**Guanidinoacetate N-methyltransferase (GAMT) in Gallus gallus**

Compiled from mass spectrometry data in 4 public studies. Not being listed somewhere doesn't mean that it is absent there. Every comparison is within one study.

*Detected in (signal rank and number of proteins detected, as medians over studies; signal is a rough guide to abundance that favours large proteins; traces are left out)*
liver	#330 of 3300 (2 studies, 140 to 520)
breast muscle	#550 of 1300 (1 study)

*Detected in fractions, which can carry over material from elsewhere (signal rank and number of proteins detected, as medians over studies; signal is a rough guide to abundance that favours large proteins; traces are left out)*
pectoralis major muscle, sarcoplasmic reticulum	#440 of 1700 (1 study)